**Eukaryotic translation initiation factor 4E family member 1c (eif4e1c), Danio rerio**

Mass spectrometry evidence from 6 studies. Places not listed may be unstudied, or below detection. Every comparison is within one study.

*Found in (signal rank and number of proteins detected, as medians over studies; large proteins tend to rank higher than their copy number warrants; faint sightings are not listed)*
liver: #1500 of 5200 (1 study)
embryo: #1400 of 3800 (1 study)
larval trunk: #1900 of 5700 (1 study)
PAC2 cells: #2400 of 6400 (1 study)
sperm: #2100 of 4700 (1 study)
ventricle: #2300 of 5000 (1 study)
atrium: #2500 of 5300 (1 study)

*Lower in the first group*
day 28 (late stationary phase) vs day 4 (early exponential phase) [zebrafish PAC2 embryonic cell line cultured cells]: 1.7-fold (n=3)
day 18 (early stationary phase) vs day 7 (mid-exponential phase) [zebrafish PAC2 embryonic cell line cultured cells]: 1.6-fold (n=3)